NADH dehydrogenase [ubiquinone] flavoprotein 2, mitochondrial (NDUFV2), Sus scrofa

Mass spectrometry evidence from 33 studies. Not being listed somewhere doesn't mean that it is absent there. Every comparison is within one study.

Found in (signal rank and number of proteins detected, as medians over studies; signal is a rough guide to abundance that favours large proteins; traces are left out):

- heart | #53 of 2400 (1 study)
- longissimus dorsi muscle | #240 of 5100 (1 study)
- oocytes | #140 of 1700 (1 study)
- heart left ventricle | #170 of 2400 (2 studies, 120 to 230)
- heart | #130 of 1400 (1 study)
- caudate nucleus | #340 of 5100 (1 study)
- cerebral cortex | #350 of 4600 (1 study)
- sperm | #240 of 1800 (1 study)
- skeletal muscle | #250 of 1900 (2 studies, 120 to 380)
- proximal colon | #340 of 3500 (1 study)
- anterior pituitary cells | #600 of 6400 (1 study)
- pancreas | #610 of 6500 (2 studies, 500 to 710)
- distal colon | #450 of 3200 (1 study)
- bladder urothelium | #180 of 490 (1 study)
- pancreatic ductal organoids | #780 of 8300 (1 study)
- skeletal muscle | #250 of 780 (1 study)
- ileum | #550 of 3300 (1 study)
- vocal fold | #390 of 1600 (1 study)
- sperm | #420 of 1700 (1 study)
- jejunum | #610 of 3500 (1 study)
- duodenum | #650 of 3500 (1 study)
- cecum | #780 of 3500 (1 study)
- stomach pylorus | #720 of 3000 (1 study)
- liver | #820 of 3700 (2 studies, 360 to 1300)
- endometrium | #960 of 5100 (1 study)
- fermented sausage (Sus scrofa with Lactococcus lactis) | #620 of 1900 (1 study)
- IPEC-J2 cells (Sus scrofa with Salmonella enterica) | #740 of 2100 (1 study)
- lung | #1100 of 4200 (2 studies, 760 to 1400)
- IPEC-J2 cells | #980 of 2000 (1 study)
- peripheral blood mononuclear cells | #1300 of 2800 (1 study)
- glomerulus | #940 of 1400 (1 study)
- granulosa cells | #1800 of 3700 (2 studies, 1700 to 1900)
- stomach fundus | #1500 of 2400 (1 study)
- artery | #1400 of 2100 (1 study)
- airway leukocytes | #1600 of 2400 (1 study)
- lung upper lobe | #1900 of 2900 (1 study)
- kidney | #2100 of 3300 (1 study)
- lung | #2400 of 4600 (1 study)
- lung lower lobe | #2100 of 3200 (1 study)

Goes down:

- skeletal muscle (tibialis cranialis) of 3.5-month-old pigs; Duchenne muscular dystrophy model (DMD exon 52 deletion) vs wild type: 2.4x (n=3)